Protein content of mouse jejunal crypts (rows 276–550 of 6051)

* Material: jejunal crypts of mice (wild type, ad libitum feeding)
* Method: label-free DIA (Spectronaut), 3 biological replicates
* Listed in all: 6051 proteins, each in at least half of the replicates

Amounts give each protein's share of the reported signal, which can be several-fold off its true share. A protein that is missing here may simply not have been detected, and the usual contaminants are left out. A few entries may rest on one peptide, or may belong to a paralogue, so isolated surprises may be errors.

* PDZ and LIM domain protein 2 (Pdlim2) [Q8R1G6]	580 ppm
* Cytochrome b-c1 complex subunit 8 (Uqcrq) [Q9CQ69]	570 ppm
* Large ribosomal subunit protein eL24 (Rpl24) [Q8BP67]	570 ppm
* Myosin-14 (Myh14) [Q6URW6]	570 ppm
* Trefoil factor 3 (Tff3) [Q62395]	570 ppm
* Enoyl-CoA hydratase, mitochondrial (Echs1) [Q8BH95]	560 ppm
* Translocon-associated protein subunit delta (Ssr4) [Q62186]	560 ppm
* rRNA 2'-O-methyltransferase fibrillarin (Fbl) [P35550]	560 ppm
* Amine oxidase [flavin-containing] A (Maoa) [Q64133]	560 ppm
* Elongation factor 1-gamma (Eef1g) [Q9D8N0]	560 ppm
* Serine/arginine-rich splicing factor 2 (Srsf2) [Q62093]	560 ppm
* SH2 domain-containing protein 4B (Sh2d4b) [A6X942]	560 ppm
* Y-box-binding protein 1 (Ybx1) [P62960]	550 ppm
* Creatine kinase B-type (Ckb) [Q04447]	550 ppm
* 6-phosphogluconate dehydrogenase, decarboxylating (Pgd) [Q9DCD0]	550 ppm
* ATP-dependent RNA helicase A (Dhx9) [O70133]	550 ppm
* Small ribosomal subunit protein eS28 (Rps28) [P62858]	550 ppm
* Signal peptidase complex subunit 1 (Spcs1) [Q9D958]	550 ppm
* Myomegalin (Pde4dip) [Q80YT7]	540 ppm
* T-complex protein 1 subunit delta (Cct4) [P80315]	540 ppm
* Pre-mRNA-processing factor 19 (Prpf19) [Q99KP6]	540 ppm
* Rho GDP-dissociation inhibitor 1 (Arhgdia) [Q99PT1]	540 ppm
* Small nuclear ribonucleoprotein Sm D3 (Snrpd3) [P62320]	540 ppm
* Polypyrimidine tract-binding protein 1 (Ptbp1) [P17225]	540 ppm
* Costars family protein ABRACL (Abracl) [Q4KML4]	540 ppm
* ATP-dependent RNA helicase DHX15 (Dhx15) [O35286]	540 ppm
* Fructose-bisphosphate aldolase B (Aldob) [Q91Y97]	540 ppm
* Pyridoxal-dependent decarboxylase domain-containing protein 1 (Pdxdc1) [Q99K01]	530 ppm
* Chromobox protein homolog 3 (Cbx3) [P23198]	530 ppm
* Spectrin alpha chain, non-erythrocytic 1 (Sptan1) [P16546]	530 ppm
* Proteasome subunit beta type-10 (Psmb10) [O35955]	530 ppm
* Synaptic vesicle membrane protein VAT-1 homolog (Vat1) [Q62465]	530 ppm
* T-complex protein 1 subunit theta (Cct8) [P42932]	530 ppm
* General transcription and DNA repair factor IIH helicase subunit XPD (Ercc2) [O08811]	530 ppm
* Splicing factor, proline- and glutamine-rich (Sfpq) [Q8VIJ6]	520 ppm
* Aspartate aminotransferase, mitochondrial (Got2) [P05202]	520 ppm
* Trifunctional enzyme subunit beta, mitochondrial (Hadhb) [Q99JY0]	520 ppm
* Aurora kinase A (Aurka) [P97477]	520 ppm
* Heterogeneous nuclear ribonucleoprotein L (Hnrnpl) [Q8R081]	520 ppm
* Ras-related protein M-Ras (Mras) [O08989]	520 ppm
* Prothymosin alpha (Ptma) [P26350]	520 ppm
* Dolichyl-diphosphooligosaccharide--protein glycosyltransferase subunit TMEM258 (Tmem258) [P61166]	520 ppm
* Peptidyl-prolyl cis-trans isomerase FKBP2 (Fkbp2) [P45878]	520 ppm
* Cadherin-1 (Cdh1) [P09803]	520 ppm
* Unconventional myosin-Ia (Myo1a) [O88329]	520 ppm
* Clathrin heavy chain 1 (Cltc) [Q68FD5]	510 ppm
* Protein disulfide-isomerase A6 (Pdia6) [Q922R8]	510 ppm
* ATPase inhibitor, mitochondrial (Atp5if1) [O35143]	510 ppm
* Barrier-to-autointegration factor (Banf1) [O54962]	510 ppm
* Mucin-13 (Muc13) [P19467]	510 ppm
* Sarcoplasmic/endoplasmic reticulum calcium ATPase 2 (Atp2a2) [O55143]	510 ppm
* LIM and SH3 domain protein 1 (Lasp1) [Q61792]	510 ppm
* Cytochrome b-c1 complex subunit 7 (Uqcrb) [Q9D855]	510 ppm
* Junction plakoglobin (Jup) [Q02257]	500 ppm
* Succinate--CoA ligase [ADP-forming] subunit beta, mitochondrial (Sucla2) [Q9Z2I9]	500 ppm
* Serine/threonine-protein phosphatase PP1-alpha catalytic subunit (Ppp1ca) [P62137]	500 ppm
* Ras-related protein Rab-7a (Rab7a) [P51150]	490 ppm
* Malectin (Mlec) [Q6ZQI3]	490 ppm
* Protein O-linked-mannose beta-1,2-N-acetylglucosaminyltransferase 1 (Pomgnt1) [Q91X88]	490 ppm
* High mobility group protein B2 (Hmgb2) [P30681]	490 ppm
* Elongation factor 1-delta (Eef1d) [P57776]	490 ppm
* Myosin light chain kinase, smooth muscle (Mylk) [Q6PDN3]	490 ppm
* Heterogeneous nuclear ribonucleoprotein U-like protein 2 (Hnrnpul2) [Q00PI9]	490 ppm
* NADH dehydrogenase [ubiquinone] 1 beta subcomplex subunit 8, mitochondrial (Ndufb8) [Q9D6J5]	490 ppm
* Small ribosomal subunit protein eS10 (Rps10) [P63325]	480 ppm
* Small ribosomal subunit protein uS14 (Rps29) [P62274]	480 ppm
* Serine/threonine-protein kinase MAK (Mak) [Q04859]	480 ppm
* Thyroid hormone receptor-associated protein 3 (Thrap3) [Q569Z6]	480 ppm
* Corepressor interacting with RBPJ 1 (Cir1) [Q9DA19]	480 ppm
* Mitochondrial ornithine transporter 1 (Slc25a15) [Q9WVD5]	470 ppm
* Cathepsin R (Ctsr) [Q9JIA9]	470 ppm
* Twinfilin-1 (Twf1) [Q91YR1]	470 ppm
* L-lactate dehydrogenase B chain (Ldhb) [P16125]	470 ppm
* Thioredoxin-dependent peroxide reductase, mitochondrial (Prdx3) [P20108]	470 ppm
* Eukaryotic translation initiation factor 4B (Eif4b) [Q8BGD9]	470 ppm
* Small ribosomal subunit protein eS21 (Rps21) [Q9CQR2]	470 ppm
* Acyl-CoA-binding protein (Dbi) [P31786]	470 ppm
* Cytochrome b-c1 complex subunit Rieske, mitochondrial (Uqcrfs1) [Q9CR68]	470 ppm
* Isocitrate dehydrogenase [NAD] subunit gamma 1, mitochondrial (Idh3g) [P70404]	460 ppm
* Methionine aminopeptidase 1 (Metap1) [Q8BP48]	460 ppm
* Bifunctional glutamate/proline--tRNA ligase (Eprs1) [Q8CGC7]	460 ppm
* Small ribosomal subunit protein eS6 (Rps6) [P62754]	460 ppm
* Actin-related protein 2 (Actr2) [P61161]	460 ppm
* Transcription intermediary factor 1-beta (Trim28) [Q62318]	460 ppm
* Sarcoplasmic/endoplasmic reticulum calcium ATPase 3 (Atp2a3) [Q64518]	460 ppm
* Centrosomal protein of 85 kDa (Cep85) [Q8BMK0]	460 ppm
* Splicing factor U2AF 65 kDa subunit (U2af2) [P26369]	460 ppm
* Small ribosomal subunit protein uS13 (Rps18) [P62270]	460 ppm
* Coronin-1A (Coro1a) [O89053]	460 ppm
* Isocitrate dehydrogenase [NAD] subunit alpha, mitochondrial (Idh3a) [Q9D6R2]	460 ppm
* Ribosomal RNA processing protein 1 homolog A (Rrp1) [P56183]	450 ppm
* Heterogeneous nuclear ribonucleoprotein A1 (Hnrnpa1) [P49312]	450 ppm
* Vigilin (Hdlbp) [Q8VDJ3]	450 ppm
* Beta-2-microglobulin (B2m) [P01887]	450 ppm
* Large ribosomal subunit protein uL29 (Rpl35) [Q6ZWV7]	450 ppm
* U2 snRNP-associated SURP motif-containing protein (U2surp) [Q6NV83]	450 ppm
* Dolichyl-diphosphooligosaccharide--protein glycosyltransferase 48 kDa subunit (Ddost) [O54734]	450 ppm
* Large ribosomal subunit protein uL4 (Rpl4) [Q9D8E6]	450 ppm
* Leukotriene A-4 hydrolase (Lta4h) [P24527]	450 ppm
* MICOS complex subunit Mic60 (Immt) [Q8CAQ8]	450 ppm
* Cytochrome b5 type B (Cyb5b) [Q9CQX2]	450 ppm
* Thioredoxin-like protein 1 (Txnl1) [Q8CDN6]	450 ppm
* Succinate--CoA ligase [GDP-forming] subunit beta, mitochondrial (Suclg2) [Q9Z2I8]	450 ppm
* NADH dehydrogenase [ubiquinone] 1 beta subcomplex subunit 10 (Ndufb10) [Q9DCS9]	450 ppm
* DnaJ homolog subfamily C member 3 (Dnajc3) [Q91YW3]	450 ppm
* Dolichyl-phosphate beta-glucosyltransferase (Alg5) [Q9DB25]	450 ppm
* Unconventional myosin-Id (Myo1d) [Q5SYD0]	450 ppm
* Nucleoside diphosphate kinase B (Nme2) [Q01768]	440 ppm
* Isocitrate dehydrogenase [NADP], mitochondrial (Idh2) [P54071]	440 ppm
* Large ribosomal subunit protein eL36 (Rpl36) [P47964]	440 ppm
* Enoyl-CoA delta isomerase 1, mitochondrial (Eci1) [P42125]	440 ppm
* Fructose-bisphosphate aldolase A (Aldoa) [P05064]	440 ppm
* Histone H1.3 (H1-3) [P43277]	440 ppm
* RNA-binding protein Raly (Raly) [Q64012]	440 ppm
* Coiled-coil-helix-coiled-coil-helix domain-containing protein 2 (Chchd2) [Q9D1L0]	440 ppm
* TAR DNA-binding protein 43 (Tardbp) [Q921F2]	440 ppm
* Immunoglobulin kappa constant (Igkc) [P01837]	440 ppm
* Heat shock 70 kDa protein 4 (Hspa4) [Q61316]	440 ppm
* Catenin beta-1 (Ctnnb1) [Q02248]	430 ppm
* Neurofibromin (Nf1) [Q04690]	430 ppm
* ATP-dependent RNA helicase DDX1 (Ddx1) [Q91VR5]	430 ppm
* Signal peptide peptidase (Hm13) [Q9D8V0]	430 ppm
* Proteasome assembly chaperone 2 (Psmg2) [Q9EST4]	430 ppm
* Small ribosomal subunit protein uS10 (Rps20) [P60867]	430 ppm
* Proliferating cell nuclear antigen (Pcna) [P17918]	430 ppm
* Calcyclin-binding protein (Cacybp) [Q9CXW3]	430 ppm
* Splicing factor 3B subunit 3 (Sf3b3) [Q921M3]	430 ppm
* NADH dehydrogenase [ubiquinone] 1 beta subcomplex subunit 2, mitochondrial (Ndufb2) [Q9CPU2]	430 ppm
* High mobility group protein B1 (Hmgb1) [P63158]	430 ppm
* Vesicular integral-membrane protein VIP36 (Lman2) [Q9DBH5]	430 ppm
* Asparagine--tRNA ligase, cytoplasmic (Nars1) [Q8BP47]	430 ppm
* C-1-tetrahydrofolate synthase, cytoplasmic (Mthfd1) [Q922D8]	430 ppm
* NPC1-like intracellular cholesterol transporter 1 (Npc1l1) [Q6T3U4]	420 ppm
* Leukocyte elastase inhibitor A (Serpinb1a) [Q9D154]	420 ppm
* Protein transport protein Sec61 subunit beta (Sec61b) [Q9CQS8]	420 ppm
* PDZ and LIM domain protein 1 (Pdlim1) [O70400]	420 ppm
* Parathymosin (Ptms) [Q9D0J8]	420 ppm
* Glutathione peroxidase 2 (Gpx2) [Q9JHC0]	420 ppm
* N-acyl-aromatic-L-amino acid amidohydrolase (carboxylate-forming) (Acy3) [Q91XE4]	420 ppm
* Transmembrane emp24 domain-containing protein 5 (Tmed5) [Q9CXE7]	410 ppm
* Catenin alpha-1 (Ctnna1) [P26231]	410 ppm
* Dolichyl-diphosphooligosaccharide--protein glycosyltransferase subunit STT3A (Stt3a) [P46978]	410 ppm
* RNA-binding protein 25 (Rbm25) [B2RY56]	410 ppm
* Thioredoxin domain-containing protein 12 (Txndc12) [Q9CQU0]	410 ppm
* 3-ketoacyl-CoA thiolase, mitochondrial (Acaa2) [Q8BWT1]	410 ppm
* Dihydrolipoyl dehydrogenase, mitochondrial (Dld) [O08749]	410 ppm
* Small ribosomal subunit protein uS12 (Rps23) [P62267]	400 ppm
* Small nuclear ribonucleoprotein Sm D1 (Snrpd1) [P62315]	400 ppm
* Ubiquitin-conjugating enzyme E2 N (Ube2n) [P61089]	400 ppm
* U1 small nuclear ribonucleoprotein 70 kDa (Snrnp70) [Q62376]	400 ppm
* Mannose-1-phosphate guanylyltransferase catalytic subunit beta (Gmppb) [Q8BTZ7]	400 ppm
* Mitotic checkpoint protein BUB3 (Bub3) [Q9WVA3]	400 ppm
* Large ribosomal subunit protein uL15 (Rpl27a) [P14115]	400 ppm
* Ras-related protein Rab-18 (Rab18) [P35293]	400 ppm
* Mitotic interactor and substrate of PLK1 (Misp) [Q9D279]	400 ppm
* Adenosine 5'-monophosphoramidase HINT2 (Hint2) [Q9D0S9]	400 ppm
* Spermidine synthase (Srm) [Q64674]	390 ppm
* Surfeit locus protein 4 (Surf4) [Q64310]	390 ppm
* Leucine-rich PPR motif-containing protein, mitochondrial (Lrpprc) [Q6PB66]	390 ppm
* Mitogen-activated protein kinase 3 (Mapk3) [Q63844]	390 ppm
* Methylmalonyl-CoA mutase, mitochondrial (Mmut) [P16332]	390 ppm
* Phosphoenolpyruvate carboxykinase [GTP], mitochondrial (Pck2) [Q8BH04]	390 ppm
* NADH dehydrogenase [ubiquinone] 1 alpha subcomplex subunit 8 (Ndufa8) [Q9DCJ5]	390 ppm
* BET1 homolog (Bet1) [O35623]	390 ppm
* E3 UFM1-protein ligase 1 (Ufl1) [Q8CCJ3]	390 ppm
* Isovaleryl-CoA dehydrogenase, mitochondrial (Ivd) [Q9JHI5]	390 ppm
* Adenosylhomocysteinase (Ahcy) [P50247]	390 ppm
* Mitochondrial import inner membrane translocase subunit Tim9 (Timm9) [Q9WV98]	390 ppm
* NADH dehydrogenase [ubiquinone] iron-sulfur protein 5 (Ndufs5) [Q99LY9]	390 ppm
* Lon protease homolog, mitochondrial (Lonp1) [Q8CGK3]	380 ppm
* Proteasome subunit beta type-6 (Psmb6) [Q60692]	380 ppm
* Transmembrane emp24 domain-containing protein 9 (Tmed9) [Q99KF1]	380 ppm
* Far upstream element-binding protein 1 (Fubp1) [Q91WJ8]	380 ppm
* Nucleolar protein 56 (Nop56) [Q9D6Z1]	380 ppm
* Proteolipid protein 2 (Plp2) [Q9R1Q7]	380 ppm
* Proteasome subunit alpha type-1 (Psma1) [Q9R1P4]	380 ppm
* Bifunctional purine biosynthesis protein ATIC (Atic) [Q9CWJ9]	380 ppm
* Protein-glutamine gamma-glutamyltransferase 2 (Tgm2) [P21981]	380 ppm
* Inorganic pyrophosphatase (Ppa1) [Q9D819]	380 ppm
* Ras-related protein Rab-43 (Rab43) [Q8CG50]	380 ppm
* Peroxisomal multifunctional enzyme type 2 (Hsd17b4) [P51660]	380 ppm
* Major vault protein (Mvp) [Q9EQK5]	380 ppm
* Transitional endoplasmic reticulum ATPase (Vcp) [Q01853]	380 ppm
* Eukaryotic peptide chain release factor subunit 1 (Etf1) [Q8BWY3]	380 ppm
* Transmembrane 9 superfamily member 3 (Tm9sf3) [Q9ET30]	380 ppm
* Nuclear autoantigenic sperm protein (Nasp) [Q99MD9]	370 ppm
* Annexin A13 (Anxa13) [Q99JG3]	370 ppm
* Propionyl-CoA carboxylase beta chain, mitochondrial (Pccb) [Q99MN9]	370 ppm
* Lamina-associated polypeptide 2, isoforms beta/delta/epsilon/gamma (Tmpo) [Q61029]	370 ppm
* Adenosine 5'-monophosphoramidase HINT1 (Hint1) [P70349]	370 ppm
* Parkinson disease protein 7 homolog (Park7) [Q99LX0]	370 ppm
* CUGBP Elav-like family member 1 (Celf1) [P28659]	370 ppm
* Electron transfer flavoprotein subunit alpha, mitochondrial (Etfa) [Q99LC5]	360 ppm
* Unconventional myosin-VI (Myo6) [Q64331]	360 ppm
* Proteasome subunit alpha type-7 (Psma7) [Q9Z2U0]	360 ppm
* ATP-dependent RNA helicase DDX39A (Ddx39a) [Q8VDW0]	360 ppm
* Glucosidase 2 subunit beta (Prkcsh) [O08795]	360 ppm
* T-complex protein 1 subunit epsilon (Cct5) [P80316]	360 ppm
* Aminopeptidase N (Anpep) [P97449]	360 ppm
* Guanine nucleotide-binding protein G(I)/G(S)/G(T) subunit beta-2 (Gnb2) [P62880]	360 ppm
* Apoptosis-inducing factor 1, mitochondrial (Aifm1) [Q9Z0X1]	360 ppm
* Long-chain-fatty-acid--CoA ligase 5 (Acsl5) [Q8JZR0]	360 ppm
* DNA topoisomerase 1 (Top1) [Q04750]	360 ppm
* SAP domain-containing ribonucleoprotein (Sarnp) [Q9D1J3]	360 ppm
* Mitogen-activated protein kinase 1 (Mapk1) [P63085]	360 ppm
* Filamin-A (Flna) [Q8BTM8]	360 ppm
* Sideroflexin-1 (Sfxn1) [Q99JR1]	350 ppm
* Small ribosomal subunit protein eS19 (Rps19) [Q9CZX8]	350 ppm
* Aldo-keto reductase family 1 member B1 (Akr1b1) [P45376]	350 ppm
* Complement component 1 Q subcomponent-binding protein, mitochondrial (C1qbp) [O35658]	350 ppm
* Alpha-actinin-4 (Actn4) [P57780]	350 ppm
* Large ribosomal subunit protein eL42 (Rpl36a) [P83882]	350 ppm
* Aldo-keto reductase family 1 member A1 (Akr1a1) [Q9JII6]	350 ppm
* Arginase-2, mitochondrial (Arg2) [O08691]	350 ppm
* Protein wntless homolog (Wls) [Q6DID7]	350 ppm
* RuvB-like 2 (Ruvbl2) [Q9WTM5]	350 ppm
* Myb-binding protein 1A (Mybbp1a) [Q7TPV4]	350 ppm
* 6-phosphogluconolactonase (Pgls) [Q9CQ60]	350 ppm
* Solute carrier family 12 member 2 (Slc12a2) [P55012]	350 ppm
* Hydroxyacyl-coenzyme A dehydrogenase, mitochondrial (Hadh) [Q61425]	340 ppm
* Receptor expression-enhancing protein 6 (Reep6) [Q9JM62]	340 ppm
* Regenerating islet-derived protein 3-beta (Reg3b) [P35230]	340 ppm
* Immunoglobulin J chain (Jchain) [P01592]	340 ppm
* RNA-binding protein 39 (Rbm39) [Q8VH51]	340 ppm
* Nuclear pore complex protein Nup85 (Nup85) [Q8R480]	340 ppm
* FAD synthase (Flad1) [Q8R123]	340 ppm
* Large ribosomal subunit protein eL43 (Rpl37a) [P61514]	340 ppm
* Claudin-3 (Cldn3) [Q9Z0G9]	340 ppm
* Nascent polypeptide-associated complex subunit alpha, muscle-specific form (Naca) [P70670]	340 ppm
* Actin-related protein 2/3 complex subunit 1B (Arpc1b) [Q9WV32]	340 ppm
* Ubiquinol-cytochrome-c reductase complex assembly factor 3 (Uqcc3) [Q8K2T4]	340 ppm
* GDP-L-fucose synthase (Gfus) [P23591]	340 ppm
* CDGSH iron-sulfur domain-containing protein 3, mitochondrial (Cisd3) [B1AR13]	340 ppm
* Dynein light chain 2, cytoplasmic (Dynll2) [Q9D0M5]	340 ppm
* BOS complex subunit NOMO1 (Nomo1) [Q6GQT9]	340 ppm
* 116 kDa U5 small nuclear ribonucleoprotein component (Eftud2) [O08810]	340 ppm
* Kinesin heavy chain isoform 5C (Kif5c) [P28738]	340 ppm
* Pericentrin (Pcnt) [P48725]	330 ppm
* Sodium/potassium-transporting ATPase subunit alpha-4 (Atp1a4) [Q9WV27]	330 ppm
* Eukaryotic translation initiation factor 3 subunit B (Eif3b) [Q8JZQ9]	330 ppm
* NADH dehydrogenase [ubiquinone] 1 beta subcomplex subunit 5, mitochondrial (Ndufb5) [Q9CQH3]	330 ppm
* Eukaryotic initiation factor 4A-III (Eif4a3) [Q91VC3]	330 ppm
* Netrin receptor UNC5C (Unc5c) [O08747]	330 ppm
* UDP-glucose:glycoprotein glucosyltransferase 1 (Uggt1) [Q6P5E4]	330 ppm
* Centromere protein V (Cenpv) [Q9CXS4]	330 ppm
* ATP-citrate synthase (Acly) [Q91V92]	330 ppm
* Dolichyl-diphosphooligosaccharide--protein glycosyltransferase subunit 2 (Rpn2) [Q9DBG6]	330 ppm
* Ran-specific GTPase-activating protein (Ranbp1) [P34022]	330 ppm
* La-related protein 1 (Larp1) [Q6ZQ58]	330 ppm
* LIM domain and actin-binding protein 1 (Lima1) [Q9ERG0]	330 ppm
* DENN domain-containing protein 4B (Dennd4b) [Q3U1Y4]	330 ppm
* T-complex protein 1 subunit alpha (Tcp1) [P11983]	330 ppm
* Guanine nucleotide-binding protein G(q) subunit alpha (Gnaq) [P21279]	330 ppm
* Succinate dehydrogenase [ubiquinone] iron-sulfur subunit, mitochondrial (Sdhb) [Q9CQA3]	330 ppm
* Inositol monophosphatase 1 (Impa1) [O55023]	330 ppm
* Mitochondrial import inner membrane translocase subunit Tim13 (Timm13) [P62075]	330 ppm
* Cell division control protein 42 homolog (Cdc42) [P60766]	330 ppm
* Plastin-2 (Lcp1) [Q61233]	330 ppm
* Phosphatidylethanolamine-binding protein 1 (Pebp1) [P70296]	320 ppm
* ATP-dependent DNA helicase Q1 (Recql) [Q9Z129]	320 ppm
* Transcription factor GATA-4 (Gata4) [Q08369]	320 ppm
* Elongation factor 1-alpha 2 (Eef1a2) [P62631]	320 ppm
* Eukaryotic translation initiation factor 3 subunit A (Eif3a) [P23116]	320 ppm
* Guanine nucleotide-binding protein G(I)/G(S)/G(T) subunit beta-1 (Gnb1) [P62874]	320 ppm
* Small ribosomal subunit protein eS24 (Rps24) [P62849]	320 ppm
* Protein phosphatase 1 regulatory subunit 1B (Ppp1r1b) [Q60829]	320 ppm
* RNA-binding protein EWS (Ewsr1) [Q61545]	320 ppm
* Protein SHQ1 homolog (Shq1) [Q7TMX5]	320 ppm
* Nucleobindin-1 (Nucb1) [Q02819]	320 ppm
* Elongation factor 1-alpha 1 (Eef1a1) [P10126]	320 ppm
* T-complex protein 1 subunit eta (Cct7) [P80313]	320 ppm
* Ubiquitin carboxyl-terminal hydrolase 5 (Usp5) [P56399]	310 ppm
* 2,4-dienoyl-CoA reductase [(3E)-enoyl-CoA-producing], mitochondrial (Decr1) [Q9CQ62]	310 ppm
* Histone H3.2 (H3c2) [P84228]	310 ppm
* NADH dehydrogenase [ubiquinone] flavoprotein 2, mitochondrial (Ndufv2) [Q9D6J6]	310 ppm